**TGF-β1 stimulation versus TGF-β receptor blockade: secretome of mouse primary cardiac fibroblasts**

Fibroblasts from healthy adult mouse hearts were cultured for 48 h with either 10 ng/ml TGF-β1 or 10 µM of the ALK5 inhibitor SB-431542, which blocks TGF-β signalling. The comparison therefore sets full pathway activation against its suppression, not against untreated cells. Proteins made during the last 8 h were tagged with azidohomoalanine and isotope-labelled arginine and lysine. The secreted proteins were then pulled out of the medium by click chemistry, and the two treatments were told apart by their isotope labels.

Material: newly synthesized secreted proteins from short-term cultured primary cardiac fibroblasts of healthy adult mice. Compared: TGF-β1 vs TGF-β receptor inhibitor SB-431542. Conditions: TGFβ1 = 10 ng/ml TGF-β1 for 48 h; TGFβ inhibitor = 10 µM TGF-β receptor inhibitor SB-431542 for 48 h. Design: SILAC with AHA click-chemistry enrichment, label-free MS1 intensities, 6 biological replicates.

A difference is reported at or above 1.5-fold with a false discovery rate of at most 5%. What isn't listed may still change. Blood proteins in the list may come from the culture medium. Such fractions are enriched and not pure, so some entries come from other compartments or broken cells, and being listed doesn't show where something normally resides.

Of 17 proteins tested, 1 was higher and 1 lower in “TGFβ1” than in “TGFβ inhibitor”.

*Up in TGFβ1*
• Serpine1	3.7-fold, 6/6 agree, q=0.01

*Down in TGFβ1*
• Mmp3	7.7-fold, 4/4 agree, q=0.01

Plasminogen activator inhibitor 1 (Serpine1) is a canonical SMAD3 target gene and rises with TGF-β1, as expected. Stromelysin-1 (MMP3) falls, in line with the known repression of this metalloproteinase gene by TGF-β. Because the control arm had its TGF-β signalling actively blocked, the folds are likely larger than those seen against unstimulated fibroblasts.